## Rattus norvegicus Mustn1 Musculoskeletal embryonic nuclear protein 1

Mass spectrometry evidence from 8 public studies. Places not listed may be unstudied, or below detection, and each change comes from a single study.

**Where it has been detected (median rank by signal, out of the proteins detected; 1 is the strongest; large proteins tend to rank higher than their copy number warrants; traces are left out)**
- muscle	no. 270 of 1400 (1 study)
- skeletal muscle	no. 600 of 2600 (2 studies, 380 to 800)
- colon	no. 1200 of 1800 (1 study)
- lung	no. 3300 of 5100 (1 study)
- neurointermediate lobe of pituitary	no. 4800 of 7000 (1 study)

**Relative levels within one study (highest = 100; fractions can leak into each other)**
- skeletal muscle 100, lung 5, testis 3

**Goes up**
- membrane-enriched fraction of rat L6 myoblast cell line differentiated into myotubes; 3 days of differentiation vs undifferentiated myoblasts: 1.7x (n=3)
- membrane-enriched fraction of rat L6 myoblast cell line differentiated into myotubes; 7-day myotubes vs undifferentiated myoblasts: 2.3x (n=3)

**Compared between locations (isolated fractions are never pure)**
- femoral bone tissue of rats; defect callus with scaffold vs contralateral bone, diabetic rats, 21 days: 3.6x higher (n=4)
- Rattus norvegicus; skeletal muscle vs liver, both fresh frozen: quantified only in muscle frozen (n=4)
- Rattus norvegicus; skeletal muscle vs heart: quantified only in muscle (n=8, technical repeats)
- Rattus norvegicus; leg muscle vs kidney: quantified only in leg muscle (n=4)

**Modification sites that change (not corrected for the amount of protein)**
- S2 phosphorylation (Q80XX4): differentiated rat L6 myotubes; DNP vs untreated: 5.4x lower (n=4)
- S2 phosphorylation (Q80XX4): differentiated rat L6 myotubes; aripiprazole vs untreated: 2.4x lower (n=4)
- S2 phosphorylation (Q80XX4): differentiated rat L6 myotubes; hyperosmotic stress vs untreated: 2.8x higher (n=3)
- T6 phosphorylation (Q80XX4): differentiated rat L6 myotubes; DNP vs untreated: 8.2x lower (n=4)
- T6 phosphorylation (Q80XX4): differentiated rat L6 myotubes; aripiprazole vs untreated: 2.6x lower (n=4)
- T6 phosphorylation (Q80XX4): differentiated rat L6 myotubes; hyperosmotic stress vs untreated: 2.8x higher (n=3)